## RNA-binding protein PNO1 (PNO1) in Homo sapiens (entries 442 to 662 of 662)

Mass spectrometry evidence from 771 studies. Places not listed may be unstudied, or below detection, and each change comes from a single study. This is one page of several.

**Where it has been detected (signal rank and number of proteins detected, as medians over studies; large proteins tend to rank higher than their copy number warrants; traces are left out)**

  liver spheroids  rank 4100 of 5900 (1 study)
  jejunal mucosa  rank 4200 of 6400 (1 study)
  colon organoids  rank 4600 of 7500 (1 study)
  exocrine pancreas parenchyma  rank 4100 of 5900 (1 study)
  SKOV3-IP1 cells  rank 4200 of 6300 (1 study)
  placenta barrier model  rank 4500 of 7000 (1 study)
  tumor  rank 4300 of 6200 (1 study)
  A549-hACE2 cells (Homo sapiens with Severe acute respiratory syndrome coronavirus 2)  rank 4400 of 6700 (1 study)
  peripheral blood mononuclear cells  rank 4300 of 6300 (1 study)
  A549-hACE2 cells  rank 4500 of 6700 (1 study)
  embryoid bodies  rank 4800 of 7200 (1 study)
  iPSC-derived retinal pigment epithelium  rank 4900 of 7600 (1 study)
  iPSC-derived macrophages  rank 5400 of 9100 (1 study)
  mammary xenograft tumor (Homo sapiens with Mus musculus)  rank 5100 of 8100 (1 study)
  foreskin fibroblasts  rank 4900 of 7200 (1 study)
  mesangial cells  rank 4800 of 6800 (1 study)

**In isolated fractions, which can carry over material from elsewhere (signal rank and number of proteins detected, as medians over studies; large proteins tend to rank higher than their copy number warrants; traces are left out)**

  IMR-90 cells, insoluble fraction  rank 560 of 7300 (1 study)
  RPE1 cells, chromatin  rank 480 of 4600 (1 study)
  HEK293 cells, polysome fractions 11-20  rank 340 of 2300 (1 study)
  iPSC-derived cardiac fibroblast matrix, decellularized extracellular matrix  rank 600 of 5700 (1 study)
  HEK293 cells, chromatin  rank 690 of 4500 (1 study)
  HEK293 cells, Sarkosyl-soluble fraction  rank 630 of 3300 (1 study)
  IMR-90 cells, soluble fraction  rank 950 of 7100 (1 study)
  U2OS cells, chromatin  rank 710 of 3600 (2 studies, 330 to 1100)
  U2OS cells, microtubule-enriched residue  rank 740 of 2800 (1 study)
  K562 cells, NP-40-soluble fraction  rank 1100 of 5400 (1 study)
  HEK293T cells, microsomes  rank 1100 of 5600 (1 study)
  foreskin fibroblasts, nucleus  rank 1000 of 4500 (1 study)
  KBM-7 cells, chromatin  rank 920 of 3200 (1 study)
  AMO-1 cells, cell surface  rank 960 of 3400 (1 study)
  HEK293F cells, nucleus  rank 1200 of 5100 (1 study)
  HCT116 cells, nucleus  rank 1000 of 3700 (2 studies, 680 to 1400)
  fibroblasts, nucleus (Homo sapiens with Murine respirovirus)  rank 1500 of 6600 (1 study)
  fibroblasts, nucleus  rank 1700 of 6600 (1 study)

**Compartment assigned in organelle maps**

  nucleus  U2OS cells, NCI-H1975 cells, THP-1 cells, iNeurons

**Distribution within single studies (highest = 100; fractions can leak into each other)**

  CAL-51 cells 100, BT-20 cells 71, SUM149PT cells 66, HCC38 cells 65, down to T47D cells 46
  HCC2157 cells 100, HCC1599 cells 95, MDA-MB-468 cells 76, MDA-MB-231 cells 71, down to MDA-MB-453 cells 50
  KOPN-8 cells cell surface 100, BV-173 cells cell surface 75, EBV B lymphoblastoid cells cell surface 57, BEL-1 cells cell surface 49, down to SUP-B15 cells cell surface 21
  HEL92.1.7 cells 100, SD-1 cells 89, SIG-M5 cells 83, U-937 cells 83, down to SET-2 cells 31
  KYSE-270 cells 100, SU.86.86 cells 96, COR-L24 cells 51, TT cells 28
  induced pluripotent stem cells 100, iPSC-derived endothelial cells 25, HUVEC 24
  HEK293T cells 100, Jurkat cells 99, CAL-33 cells 71, SK-N-AS cells 48
  HCT116 cells 100, HEK293T cells 86, U2OS cells 64, RPE1 cells 50
  HLF cells 100, HepG2 cells 98, HLE cells 80, PH5CH hepatocytes 76, down to SNU-387 cells 32
  MIA PaCa-2 cells 100, Panc 10.05 cells 76, HPAC cells 53, AsPC-1 cells 46, down to PANC-1 cells 19
  HLF cells 100, HepG2 cells 98, HLE cells 81, PH5CM-LTb1 cells 79, down to SNU-387 cells 32
  GIN28 cells 100, astrocytes 96, GIN8 cells 72, GIN31 cells 31
  ES-2 cells 100, A2780 cells 72, IGROV1 cells 57, NIH:OVCAR-3 cells 51, down to KURAMOCHI cells 18
  fractions of neural stem cells: nucleus 100, whole 55, cytosol 42
  fractions of HEK293T cells: microsomes 100, whole 90, SEC61b-positive ER membrane vesicles 49

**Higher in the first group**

  human A549 cells | NS1 G184R vs NS1 G184 virus (S103/I106 background) | 1.6× (n=6)
  human A549 cells | NS1 G184R vs NS1 G184 virus (F103/M106 background) | 1.9× (n=6)
  primary B cells isolated from human peripheral blood and cultured | EBV infection (2 days) vs uninfected | 2.2× (n=3)
  primary B cells isolated from human peripheral blood and cultured | EBV infection (4 days) vs uninfected | 1.9× (n=3)
  primary B cells isolated from human peripheral blood and cultured | EBV infection (7 days) vs uninfected | 1.6× (n=3)
  primary B cells isolated from human peripheral blood and cultured | EBV infection (14 days) vs uninfected | 1.5× (n=3)
  human BT-549 breast cancer cells vs human MCF-10A breast epithelial cells | BT-549 triple-negative breast cancer cells vs non-tumorigenic MCF-10A cells | 2× (n=9)
  human Caco-2 cells | TNFa-mix vs untreated | 1.8× (n=6)
  primary chronic lymphocytic leukemia B cells from peripheral blood of patients, cultured ex vivo | 48 h after BCR stimulation vs before stimulation | 2.1× (n=6)
  extracellular vesicles isolated from the interstitium of human colon tissue | colon tumour vs non-tumour mucosa | 3.3× (n=10)
  formalin-fixed paraffin-embedded tissue from colorectal cancer patients | primary colorectal cancer tumour vs normal colon tissue | 1.7× (n=16)
  colon tissue from colorectal cancer patients | colorectal cancer tumor vs adjacent normal tissue | 2.1× (n=45)
  human HCT116 colorectal cancer cells | CSC-enriched spheroids in serum-free 3D culture vs adherent parental cells in serum-containing medium | 2.9× (n=3)
  day-12 induced neurons derived from human H9 embryonic stem cells | ATG12 knockout vs wild type | 1.3× (n=3)
  human induced pluripotent stem cells 201B7 vs human dermal fibroblasts HDF1388 in culture | iPSC 201B7 vs parental dermal fibroblasts | 3.1× (n=3)
  laser-microdissected inner epidermis (excluding stratum corneum) of human skin biopsies | lesional vs non-lesional skin of psoriasis patients | 1.8× (n=8)
  laser-microdissected inner epidermis (excluding stratum corneum) of human skin biopsies | lesional psoriasis skin vs healthy control skin | 1.7× (n=8)
  human induced pluripotent stem cells differentiated into keratinocytes in culture | passage 0 vs day 17 of differentiation | 1.7× (n=5)
  iPSC-derived neurons expressing FUS-eGFP | 10 nM obatoclax (24 h) vs DMSO, in P525L mutant FUS-eGFP neurons | 1.8×
  human K562 leukemia cells | CDS2 knockout vs control sgRNA | 1.6× (n=4)
  liver tissue from patients with hepatocellular carcinoma | hepatocellular carcinoma tumor vs adjacent non-tumor tissue | 2.2× (n=124)
  formalin-fixed paraffin-embedded liver tissue from patients with hepatocellular carcinoma | lymphocyte-rich hepatocellular carcinoma vs adjacent normal tissue | 2.1× (n=13)
  lung tissue of non-small cell lung cancer patients | lung tumor vs normal tumor-adjacent tissue | 1.6× (n=25)
  IL-2 expanded human MAIT cells isolated from blood and cultured | stimulation (anti-CD3/CD28, IL-12, IL-18, 18 h) vs IL-2 only | 2.1× (n=4)
  human MD55A3 melanoma cells | IFNγ (250 U/ml, 48 h) vs untreated | 2.4× (n=2)
  human MDA-MB-435 cells | CPYPP (10 µM, 24 h) vs untreated | 1.8× (n=2)
  human PANC-1 pancreatic cancer cells | PRLX-93936 (500 nM, 10 h) vs DMSO | 1.8× (n=3)
  human PC-3 prostate cancer cells | long-term zinc treatment vs untreated | 1.6× (n=3)
  human induced pluripotent stem cell-derived retinal pigment epithelium monolayers | 12 h after enzymatic dissociation vs undissociated monolayer | 2× (n=3)
  human induced pluripotent stem cell-derived retinal pigment epithelium monolayers | 48 h after enzymatic dissociation vs undissociated monolayer | 1.8× (n=3)
  chromatin fraction of human U2OS cells | H2O2 (60 min) vs untreated | 1.7× (n=4)

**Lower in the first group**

  human A375 melanoma cells | vemurafenib (24 h) vs untreated | 1.6× (n=3)
  human A431 epidermoid carcinoma cells | gefitinib (48 h) vs untreated, both with control siRNA | 1.3× (n=3)
  human A549 cells | PR8 wild-type influenza A virus infection vs mock | 2.9× (n=6)
  human A549 cells | PR8 virus with NS1 F103/M106 infection vs mock | 3× (n=6)
  brain organoids derived from human induced pluripotent stem cells | prototypic OROV BeAn infection vs mock | 4.2× (n=3)
  brain organoids derived from human induced pluripotent stem cells | novel reassortant OROV infection vs mock | 3.6× (n=3)
  human cerebral organoids derived from stem cells | day 25 vs day 0 of differentiation | 1.4× (n=4)
  human cerebral organoids derived from stem cells | day 43 vs day 0 of differentiation | 1.6× (n=4)
  human cerebral organoids derived from stem cells | day 70 vs day 0 of differentiation | 2× (n=4)
  human cerebral organoids derived from stem cells | day 120 vs day 0 of differentiation | 1.9× (n=4)
  human CHLA-10 Ewing sarcoma cells with doxycycline-inducible EWSR1-FLI1 shRNA | doxycycline-induced EWSR1-FLI1 knockdown vs untreated | 1.7× (n=3)
  10-week cortical organoids differentiated from human induced pluripotent stem cells vs human induced pluripotent stem cells (UCLiOO017-A-1 line) | cortical organoids (IDMA medium) vs undifferentiated iPSCs | 3.1× (n=3)
  10-week cortical organoids differentiated from human induced pluripotent stem cells vs human induced pluripotent stem cells (UCLiOO017-A-1 line) | cortical organoids (BrainPhys medium) vs undifferentiated iPSCs | 3.3× (n=3)
  human neural stem cells differentiated in culture for 14 days vs human neural stem cells in culture | 14 days of differentiation (PBS) vs undifferentiated | 2.1× (n=3)
  embryoid bodies differentiated from human H9 embryonic stem cells vs human H9 embryonic stem cells | embryoid body differentiation vs undifferentiated stem cells | 1.4× (n=3)
  embryoid bodies differentiated from human HS980 embryonic stem cells vs human HS980 embryonic stem cells | embryoid body differentiation vs undifferentiated stem cells | 1.6× (n=3)
  FACS-sorted erythroid cells from in vitro differentiation of human CD34+ hematopoietic stem and progenitor cells | polychromatophilic stage vs late basophilic stage | 1.6× (n=4)
  FACS-sorted erythroid cells from in vitro differentiation of human CD34+ hematopoietic stem and progenitor cells | orthochromatic stage vs polychromatophilic stage | 2.4× (n=4)
  human GSC456 glioblastoma stem cells | YRDC knockdown vs control knockdown, both in high threonine medium | 1.6× (n=4)
  human HCC827 lung adenocarcinoma cells | gefitinib-resistant HCC827/GR vs parental HCC827 | 2× (n=3)
  human HCCLM3 hepatocellular carcinoma cells | TGFB1 (10 ng/mL, 48 h) vs untreated | 1.6× (n=3)
  human HEK293T cells | chronic heat stress 39 °C for 4 days vs 37 °C, Hsp90α knockout | 1.8× (n=3)
  human HEK293T cells | chronic heat stress 39 °C for 4 days vs 37 °C, Hsp90β knockout | 2.1× (n=3)
  CD34-positive hematopoietic stem cells from mobilized peripheral blood of healthy donors, expanded in vitro | 14 days on 2D polystyrene vs day 0 | 1.5× (n=4)
  CD34-positive hematopoietic stem cells from mobilized peripheral blood of healthy donors, expanded in vitro | 14 days on 3D PDMS scaffolds vs day 0 | 1.7× (n=4)
  human hematopoietic stem cells cultured ex vivo | day 11 vs day 7 of culture | 2.5× (n=4)
  human HL-60 clone 15 cells | sodium butyrate (0.5 mM, 5 days) vs undifferentiated | 1.6× (n=4)
  human Huh7.5 hepatoma cells transduced with lentivirus | Zika virus infection vs mock, in empty-vector control cells | 2.6× (n=4)
  human imBMEP-A immortalized bone marrow erythroid progenitor cells | day 7 vs day 0 of differentiation | 2.7× (n=8)
  proliferative early-passage human IMR90 lung fibroblasts | DMAG-17 (3 days) vs untreated | 2.3× (n=3)
  induced hepatocytes differentiated from human iPSCs in culture vs human induced pluripotent stem cells | induced hepatocytes vs iPSCs, both control | 2.3× (n=5)
  human hiPSC-derived Ngn2-induced neurons vs human hiPSCs | Ngn2-induced neurons (18 days) vs hiPSCs | 4.6× (n=2)
  human iPSC-derived NGN2-induced glutamatergic neurons | differentiation time point 10 vs time point 1 | 4.9× (n=2)
  H9 human embryonic stem cells differentiating into induced neurons by NGN2 induction | day 8 vs day 0 of neuronal differentiation | 2.1× (n=2)
  H9 human embryonic stem cells differentiating into induced neurons by NGN2 induction | day 10 vs day 0 of neuronal differentiation | 2.5× (n=2)
  H9 human embryonic stem cells differentiating into induced neurons by NGN2 induction | day 12 vs day 0 of neuronal differentiation | 1.9× (n=2)
  human iPSC-derived NGN2-induced glial-free excitatory neurons (igNeurons) differentiated from iPSCs | 9 days of differentiation vs undifferentiated iPSCs | 3× (n=3)
  human iPSC-derived NGN2-induced glial-free excitatory neurons (igNeurons) differentiated from iPSCs | day 40 neurons vs undifferentiated iPSCs | 6.1× (n=3)
  human iPSC-derived cells carrying doxycycline-inducible NGN2, cultured feeder-free | day 7 of neuronal induction vs undifferentiated iPSCs | 3.5× (n=3)
  human iPSC-derived cells carrying doxycycline-inducible NGN2, cultured feeder-free | day 14 of neuronal induction vs undifferentiated iPSCs | 3.2× (n=3)
  human iPSC-derived cardiomyocytes | day 60 vs day 5 of maturation, wild type | 3.4× (n=3)
  human iPSC-derived endothelial cells vs human induced pluripotent stem cells | iPSC-derived endothelial cells (day 21) vs undifferentiated iPSCs | 3.8× (n=3)
  human induced pluripotent stem cells differentiated into keratinocytes in culture | day 17 of differentiation vs day 0 | 3.3× (n=5)
  human KOLF2.1J iPSCs differentiated into neurons in culture | day 10 of neuronal differentiation vs undifferentiated iPSCs | 2× (n=5)
  human KOLF2.1J iPSCs differentiated into neurons in culture | day 14 of neuronal differentiation vs undifferentiated iPSCs | 2.1× (n=5)
  human KOLF2.1J iPSCs differentiated into neurons in culture | day 21 of neuronal differentiation vs undifferentiated iPSCs | 2.1× (n=5)
  human KOLF2.1J iPSCs differentiated into neurons in culture | day 28 of neuronal differentiation vs undifferentiated iPSCs | 2.3× (n=5)
  human NGN3-inducible iPSC-derived neurons (NGN3m line) differentiated in culture | day 5 vs day 0 of doxycycline-induced NGN3 differentiation | 1.5× (n=3)
  human Ff-I01 iPSCs differentiated into hepatocyte-like cells in 2D culture | day 7 of differentiation vs day 0 iPSCs | 1.5× (n=3)
  human Ff-I01 iPSCs differentiated into hepatocyte-like cells in 2D culture | day 9 of differentiation vs day 0 iPSCs | 2× (n=3)
  human Ff-I01 iPSCs differentiated into hepatocyte-like cells in 2D culture | day 11 of differentiation vs day 0 iPSCs | 2× (n=3)
  human Ff-I01 iPSCs differentiated into hepatocyte-like cells in 2D culture | day 13 of differentiation vs day 0 iPSCs | 2.7× (n=3); this study has 2 more such comparisons
  human K562 cells with SNORD127 gene inactivated | PMA vs untreated, in SNORD127-inactivated cells | 2.1× (n=3)
  human K562 cells with SNORD98 gene inactivated | PMA vs untreated, in SNORD98-inactivated cells | 2.3× (n=4)
  human K562 cells with SNORD91A gene inactivated | PMA vs untreated, in SNORD91A-inactivated cells | 2.9× (n=4)
  NP-40-soluble proteins of human K562 cells | heat shock (3 h recovery) vs mock shock | 1.3× (n=3)
  lysosomes isolated by Lyso-IP from human K562 CRISPRi cells (total lysosomal extract) | ATP6V1E1 knockdown vs non-targeting control | 1.5× (n=3)
  human LNCaP cells grown in charcoal-stripped serum medium | 10 nM R1881 vs ethanol vehicle | 2× (n=3)
  human LUHMES cells differentiated towards neurons in culture | day 15 of differentiation vs day 0, wild type | 6.8× (n=3)
  human MCF-7 breast cancer cells FACS-sorted from 3D spheroids | co-culture with neural progenitor cells vs spheroids alone | 1.5× (n=4)
  human MCF7 breast cancer cells | long-term estrogen-deprived (LTED) cells in their own estrogen-free medium vs parental cells in normal medium | 1.7× (n=3)
  human MCF7 breast cancer cells | long-term estrogen deprivation vs parental regular medium | 1.8× (n=3)
  human MDA-MB-231 triple-negative breast cancer cells | cisplatin-resistant vs cisplatin-sensitive | 1.7× (n=3)
  human MDA-MB-231 triple-negative breast cancer cells | cisplatin-resistant vs cisplatin-sensitive | 1.6× (n=3)
  human MDA-MB-231 breast cancer cells | palbociclib (7 days) vs DMSO, in serum-containing medium | 3.1× (n=2)
  human MDA-MB-231 breast cancer cells | palbociclib (7 days) vs DMSO, serum-free medium for the last 24 h | 2.3× (n=3)
  human MDA-MB-231 breast cancer cells | actinomycin D (18 h) vs untreated | 3.8× (n=5)
  human MDA-MB-231 breast cancer cells | BMH-21 (18 h) vs untreated | 2.7× (n=5)
  human MDA-MB-231 triple-negative breast cancer cells | radioresistant vs parental (radiosensitive) | 1.5× (n=3)
  human mesenchymal stem cells during induced adipogenic differentiation | day 2 vs day 0 of adipogenic induction, no inhibitor | 1.9× (n=3)
  primary human myotubes differentiated in culture from skeletal muscle myoblasts in serum-free medium | day 10 vs day 1 of differentiation, with IGF1 | 2× (n=4)
  human PANC-1 pancreatic cancer cells | RMC-7977 (168 h) vs DMSO | 1.7× (n=3)
  human PaTu-8902 pancreatic cancer cells | 500 nM brequinar (24 h) vs DMSO | 1.5× (n=3)
  human PaTu-8902 pancreatic cancer cells | 5 uM brequinar (24 h) vs DMSO | 2.7× (n=3)
  human PaTu-8902 pancreatic cancer cells | 500 nM brequinar (7 days) vs DMSO | 3.1× (n=3)
  human PaTu-8902 pancreatic cancer cells | 5 uM brequinar (7 days) vs DMSO | 4.5× (n=3)
  human PaTu-8988T pancreatic cancer cells | 5 uM brequinar (24 h) vs DMSO | 2.9× (n=3)
  human RD-ES Ewing sarcoma cells with doxycycline-inducible EWSR1-FLI1 shRNA | doxycycline-induced EWSR1-FLI1 knockdown vs untreated | 1.7× (n=3)
  human ReNcell neural stem cells differentiated into neurons | day 3 vs day 0 of neuronal induction, 2D culture | 1.8× (n=2)
  human ReNcell neural stem cells differentiated into neurons | day 8 vs day 0 of neuronal induction, 2D culture | 2.1× (n=2)
  human ReNcell neural stem cells differentiated into neurons | day 18 vs day 0 of neuronal induction, 2D culture | 1.9× (n=2)
  human ReNcell neural stem cells differentiated into neurons | day 3 vs day 0 of neuronal induction, 3D culture | 1.6× (n=2)
  human SEM B-cell acute lymphoblastic leukemia cells carrying an auxin-inducible degron on CTCF | CTCF degradation by IAA (48 h) vs untreated | 1.4× (n=3)
  human SH-SY5Y neuroblastoma cells | retinoic acid (7 days) vs vehicle | 1.7× (n=3)
  human SH-SY5Y neuroblastoma cells | differentiated vs undifferentiated, wild type | 1.8× (n=3)
  human pluripotent stem cells differentiating into cerebral organoids | 8 days vs 0 min of differentiation | 1.3× (n=4)
  human SUM159 breast cancer cells | MZ1-resistant vs parental | 2.7× (n=4)
  human SW620 colorectal cancer cells | oxaliplatin vs untreated, both with OGT knockdown | quantified only in siOGT (n=3)
  human SW620 colorectal adenocarcinoma cells vs human SW480 colorectal adenocarcinoma cells | SW620 vs SW480 cells | 1.5× (n=3)
  PMA-differentiated human THP-1 macrophages vs human THP-1 cells | PMA-differentiated M0 macrophages vs undifferentiated THP-1 monocytes | 2.8× (n=3)
  human U1 promonocytic cells latently infected with HIV-1 | DON vs untreated | 1.5× (n=3)
  human U1 promonocytic cells latently infected with HIV-1 | DON plus prostratin vs untreated | 1.3× (n=3)
  human U251 glioblastoma cells under continuous temozolomide treatment | temozolomide for 6 days vs untreated | 1.6× (n=5)
  human U937 promonocytic cells | DON vs untreated | 1.9× (n=3)
  human U937 promonocytic cells | DON plus prostratin vs untreated | 2.1× (n=3)
  human WI-38 fibroblast cells | aging vs control | 2.3×

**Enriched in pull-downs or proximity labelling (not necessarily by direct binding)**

  glutathione-Sepharose pull-downs from human 293T cell lysate | GST-Spike tail (1237-1273) pull-down vs GST alone | quantified only in Full tail (n=3)
  anti-His pull-downs from human A549 lung carcinoma cells transfected with GFP-His-tagged constructs | NCAP-GFP-His pull-down vs GFP-His alone, both untreated | 2.8× (n=3)
  anti-FLAG pull-downs from human AC16 cardiomyocytes | FLAG-PLIN5 pull-down vs FLAG-β-Gal pull-down | quantified only in PLIN5 wt IP (n=3)
  anti-FLAG pull-downs from human AC16 cardiomyocytes | FLAG-PLIN5(Δ461-463) pull-down vs FLAG-β-Gal pull-down | quantified only in PLIN5 Δ461-463 IP (n=3)
  GFP pull-downs from chromatin-enriched fractions of human cells | GFP-ELOF1 pull-down vs GFP alone, untreated | 2.4× (n=4)
  GFP pull-downs from chromatin-enriched fractions of human cells | mutant GFP-ELOF1 pull-down vs GFP alone, untreated | 5.8× (n=4)
  GFP pull-downs from chromatin-enriched fractions of human cells | mutant GFP-ELOF1 pull-down vs GFP alone, after UV | 3.5× (n=4)
  RNA pull-downs from nuclear extract of human cultured cells | AMANZI G RNA pull-down vs sense control RNA pull-down | quantified only in AMANZI G (n=3)
  Sid-bait resin pull-downs from human cultured cells | Sid bait pull-down vs resin without bait, untreated cells | quantified only in untreated, Sid (n=3)
  anti-EZH2 pull-downs from human DIPG007 diffuse midline glioma cells vs anti-IgG control pull-downs from human DIPG007 diffuse midline glioma cells | EZH2 pull-down vs IgG control | 17× (n=3)
  anti-GFP pull-downs from human HCT116 cells | UTP4-GFP pull-down vs control | 3.3× (n=3)
  anti-GFP pull-downs from human HCT116 cells | PES1-GFP pull-down vs untagged control | 2.4× (n=5)
  StrepTactin pull-downs from human HEK293 Flp-In T-REx cells | wild-type FUBI-eS30-StHA pull-down vs HASt-GFP pull-down | quantified only in FUBI-eS30 WT (n=3)
  StrepTactin pull-downs from human HEK293 Flp-In T-REx cells | G73,74A FUBI-eS30-StHA pull-down vs HASt-GFP pull-down | quantified only in G73,74A mutant (n=3)
  StrepTactin pull-downs from human HEK293 Flp-In T-REx cells | G74V FUBI-eS30-StHA pull-down vs HASt-GFP pull-down | quantified only in G74V mutant (n=3)
  anti-FLAG pull-downs from human HEK293 cells | PKA C alpha W197R pull-down vs negative control | quantified only in PKA Ca W197R (n=2)
  pull-downs from the cytoplasmic fraction of DSP-crosslinked human HEK293-F cells | anti-CCT3 IP vs mock IgG IP, cytoplasmic fraction | quantified only in cytoplasm CCT3 (n=4)
  anti-FLAG pull-downs from human HEK293T cells | FLAG-SpCas9 wild type pull-down vs FLAG empty vector | 2.1× (n=3)
  anti-FLAG pull-downs from human HEK293T cells | RPL19-9xFLAG pull-down vs parental HEK293T pull-down | 2.1× (n=4)
  anti-FLAG pull-downs from human HEK293T cells | RPS18-9xFLAG pull-down vs parental HEK293T pull-down | 47× (n=4)
  GFP-Trap pull-downs from human hTERT-RPE1 cells stably expressing GFP-WDFY2 vs GFP-Trap pull-downs from human hTERT-RPE1 cells stably expressing GFP | GFP-WDFY2 pull-down vs GFP alone | quantified only in GFP-WDFY2 (n=3)
  RNA-binding protein eRIC pull-downs from cultured patient-derived human osteosarcoma cells | UV crosslinked vs non-crosslinked | 2.2× (n=8)
  pull-downs from nuclear and chromatin lysates of human THP-1 cells | CDK11 pull-down vs rabbit IgG, DMSO-treated cells | quantified only in CDK11 DMSO (n=3)
  pull-downs from nuclear and chromatin lysates of human THP-1 cells | CDK11 pull-down vs rabbit IgG, OTS964-treated cells | quantified only in CDK11 OTS964 (n=3)

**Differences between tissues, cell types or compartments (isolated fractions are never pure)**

  Homo sapiens | embryonal carcinoma cells vs foreskin fibroblasts | 2.7× higher (n=3)
  Homo sapiens CD4+ T cells | nucleus vs cytosol, resting cells | 4.9× higher (n=3)
  Homo sapiens cultured cells | nucleus vs cytoplasm in mock-infected cells | 3.2× higher (n=4)
  Homo sapiens | embryonic stem cells vs foreskin fibroblasts | 2.8× higher (n=3)
  Homo sapiens | foreskin fibroblasts vs H9 embryonic stem cells | 1.5× lower (n=3)
  Homo sapiens | foreskin fibroblasts vs HS980 embryonic stem cells | 1.5× lower (n=3)
  Homo sapiens foreskin fibroblasts | nuclear vs cytoplasmic fraction, mock-infected | 7× higher (n=3)
  Homo sapiens HEK293F cells | nuclear fraction vs cytoplasmic fraction | 1.9× higher (n=4)
  Homo sapiens | HUVECs vs iPSCs | 4.2× lower (n=3)
  sorted cells of the IDH1-mutant astrocytoma-derived line LGG275 after growth factor withdrawal | CD44-negative GLAST-negative oligodendrocyte-like cells vs CD44-positive GLAST-positive astrocyte-like cells | 1.5× higher (n=3)
  Homo sapiens | liver sinusoidal endothelial cells vs hepatocytes | 4.4× higher (n=3)
  Homo sapiens | MCF-7 vs HEK293 cells | 2.9× lower (n=3)
  human neural stem cells | nucleus vs whole cell input | 1.8× higher (n=4)
  human neural stem cells | nucleus vs cytosol | 2.4× higher (n=4)
  Homo sapiens | hSYN1::dTomato+ neurons vs SOX2::EGFP+ progenitors at day 40 | 1.7× lower (n=3)
  Homo sapiens | ductal organoids vs exocrine tissue | 3.7× higher (n=2)
  Homo sapiens | PC3 vs 22RV1 cells, both vehicle controls in full medium | 2.9× higher (n=2)

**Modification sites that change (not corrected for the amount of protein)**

  S36 phosphorylation (Q9NRX1): human OVCAR5 ovarian cancer cells | cisplatin for 24 h vs untreated, V5 control cells | 3× lower (n=4)
  S36 phosphorylation (Q9NRX1): human OVCAR5 ovarian cancer cells | cisplatin for 24 h vs untreated, V5-CT45 cells | 2.2× lower (n=4)
  Y238 tyrosine phosphorylation (Q9NRX1): human DOHH2 B-cell lymphoma cells | CSK inhibitor (15 min) vs DMSO | 2.6× lower (n=3)